Title: GNA11 Guanine nucleotide-binding protein subunit alpha-11 in Equus caballus

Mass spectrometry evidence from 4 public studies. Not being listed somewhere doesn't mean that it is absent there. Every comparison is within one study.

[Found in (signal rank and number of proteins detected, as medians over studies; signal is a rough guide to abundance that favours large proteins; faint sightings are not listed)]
* articular cartilage; rank 560 of 3000 (1 study)
* myofibroblasts; rank 1500 of 3200 (1 study)
* deep digital flexor tendon; rank 1700 of 3900 (1 study)
* common digital extensor tendon; rank 1700 of 3800 (1 study)
* right atrium; rank 1900 of 4800 (1 study)
* superficial digital flexor tendon; rank 1900 of 4600 (1 study)
* right ventricle; rank 2000 of 4600 (1 study)
* left atrium; rank 2100 of 4500 (1 study)
* left ventricle; rank 2100 of 4500 (1 study)